## ALA2 (Phospholipid-transporting ATPase 2), Arabidopsis thaliana

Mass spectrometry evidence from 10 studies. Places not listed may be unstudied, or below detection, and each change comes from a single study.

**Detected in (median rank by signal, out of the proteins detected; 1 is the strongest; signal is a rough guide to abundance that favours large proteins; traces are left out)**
  cultured cells: #1500 of 3500 (1 study)
  whole plant: #3600 of 10000 (1 study)
  root: #4000 of 7100 (4 studies, 2700 to 4400)
  seed: #4900 of 7800 (1 study)

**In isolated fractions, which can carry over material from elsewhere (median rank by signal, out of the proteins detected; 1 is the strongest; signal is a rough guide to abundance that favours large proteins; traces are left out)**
  root, plasma membrane: #1100 of 4800 (1 study)

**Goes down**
  phosphate vs phosphate-starved [Arabidopsis thaliana suspension cell cultures]: 1.6x (n=4)
  imbibed (48 h) vs after-ripened seeds, monosomal fraction [seeds of Arabidopsis thaliana accession Cvi-0]: 2.6x (n=3)
  48 h phosphate resupply vs continued phosphate starvation [shoots of Arabidopsis thaliana seedlings]: 2.8x (n=4)

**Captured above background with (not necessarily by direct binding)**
  CASP1-TurboID vs plasma membrane TurboID (SYP122) [streptavidin pull-downs from roots of Arabidopsis thaliana seedlings fed biotin]: 4x (n=3)

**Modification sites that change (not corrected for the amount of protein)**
  S1061 phosphorylation (P98205): phosphite vs phosphate-starved [Arabidopsis thaliana suspension cell cultures]: 3.5x higher (n=3)
  S1078 phosphorylation (P98205): phosphate vs phosphate-starved [Arabidopsis thaliana suspension cell cultures]: quantified only in phosphate (n=4)
  S1092 phosphorylation (P98205): phosphate vs phosphate-starved [Arabidopsis thaliana suspension cell cultures]: quantified only in phosphate (n=4)